== Pseudomonas aeruginosa phoR – Phosphate regulon sensor protein PhoR ==

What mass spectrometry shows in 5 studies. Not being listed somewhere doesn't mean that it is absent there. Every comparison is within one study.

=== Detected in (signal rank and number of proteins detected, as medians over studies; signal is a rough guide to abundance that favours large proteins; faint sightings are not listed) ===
- cultured cells [#2100 of 3800 (2 studies, 2000 to 2200)]
- cultured cells (Pseudomonas aeruginosa with Pseudomonas phage phiKZ) [#2300 of 3300 (1 study)]

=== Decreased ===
- Pseudomonas aeruginosa clinical isolate LESB58 grown in cation-adjusted Mueller-Hinton broth | hydrogen peroxide (2 h) vs untreated 2 h control | 2.6× (n=4)
- Pseudomonas aeruginosa cultured in LB medium to early stationary phase | oxaborole-resistant mutant 5 vs wild type | 1.7× (n=4)
- Pseudomonas aeruginosa cultured in LB medium to early stationary phase | oxaborole-resistant mutant 7 vs wild type | 1.8× (n=4)
- Pseudomonas aeruginosa cultured in LB medium to early stationary phase | oxaborole-resistant mutant 10 vs wild type | 1.9× (n=4)
- Pseudomonas aeruginosa cultured in LB medium to early stationary phase | oxaborole-resistant mutant 11 vs wild type | 2.2× (n=4)
- Pseudomonas aeruginosa UCBPP-PA14 cells in MOPS minimal medium | nutrient-replete growth vs 48 h nitrogen starvation | 1.8× (n=4)

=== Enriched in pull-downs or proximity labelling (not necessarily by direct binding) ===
- probe-labelled, biotin-enriched proteins from Pseudomonas aeruginosa PAO1 cells | heme probe IW02 vs DMSO | 2.1× (n=4)